# Yersinia pestis crr (PTS glucose transporter subunit IIA) [A0A3G5LCT1]

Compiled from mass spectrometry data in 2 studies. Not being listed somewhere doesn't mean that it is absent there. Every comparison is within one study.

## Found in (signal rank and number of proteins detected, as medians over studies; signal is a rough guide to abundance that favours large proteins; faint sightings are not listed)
  cultured cells; #200 of 1600 (1 study)
  flea proventriculus (Yersinia pestis with Xenopsylla cheopis); #200 of 1300 (1 study)

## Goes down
  hdfR deletion vs wild type, grown at 21 °C [Yersinia pestis KIM10+ grown in LB broth at 21 °C to mid-exponential phase]: 1.5x (n=5)
  hdfR deletion vs wild type, grown at 37 °C [Yersinia pestis KIM10+ grown in LB broth at 37 °C to mid-exponential phase]: 2.3x (n=5)